Title: npepps (Aminopeptidase) in Danio rerio

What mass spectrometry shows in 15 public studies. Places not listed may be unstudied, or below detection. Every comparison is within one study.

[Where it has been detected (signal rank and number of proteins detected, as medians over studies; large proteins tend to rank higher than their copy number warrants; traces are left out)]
larva: no. 250 of 6000 (1 study)
sperm: no. 240 of 4700 (1 study)
PAC2 cells: no. 330 of 6400 (1 study)
atrium: no. 350 of 5300 (1 study)
ventricle: no. 350 of 5000 (1 study)
eye: no. 280 of 2700 (1 study)
gut: no. 150 of 480 (1 study)
embryo: no. 540 of 4600 (2 studies, 380 to 700)
larval trunk: no. 670 of 5700 (1 study)
heart: no. 350 of 1200 (1 study)
liver: no. 740 of 5200 (1 study)
gastrointestinal tract: no. 440 of 1700 (1 study)
tectum and habenula: no. 310 of 720 (1 study)
medulla oblongata: no. 400 of 580 (1 study)
endothelial cells: no. 1200 of 2000 (1 study)

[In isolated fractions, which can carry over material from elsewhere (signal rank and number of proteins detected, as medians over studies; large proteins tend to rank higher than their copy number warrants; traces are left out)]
lens, cortex: no. 130 of 1600 (1 study)
lens, nucleus: no. 150 of 1500 (1 study)
retina photoreceptors, outer segments: no. 190 of 1000 (1 study)

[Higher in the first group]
zebrafish PAC2 embryonic cell line cultured cells | day 28 (late stationary phase) vs day 4 (early exponential phase) | 1.5× (n=3)
zebrafish PAC2 embryonic cell line cultured cells | day 18 (early stationary phase) vs day 7 (mid-exponential phase) | 1.5× (n=3)